== Schizosaccharomyces pombe gid7, GID complex subunit 7 ==

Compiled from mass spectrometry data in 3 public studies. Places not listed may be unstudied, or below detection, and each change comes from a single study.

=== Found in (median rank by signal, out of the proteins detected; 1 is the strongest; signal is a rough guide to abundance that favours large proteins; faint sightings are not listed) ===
- cultured cells	no. 1800 of 3000 (2 studies, 1600 to 2100)

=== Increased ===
- fission yeast p41-nmt1:slp1 cells grown in EMM | thiamine (4 h, slp1 repression) vs 0 h | 1.9x (n=4)
- fission yeast p41-nmt1:slp1 cells grown in EMM | thiamine (6 h, slp1 repression) vs 0 h | 2x (n=4)
- Schizosaccharomyces pombe whole-cell lysates | phosphate-free medium for 8 h vs before starvation | 1.4x
- Schizosaccharomyces pombe whole-cell lysates | phosphate-free medium for 12 h vs before starvation | 1.6x
- Schizosaccharomyces pombe whole-cell lysates | phosphate-free medium for 24 h vs before starvation | 1.9x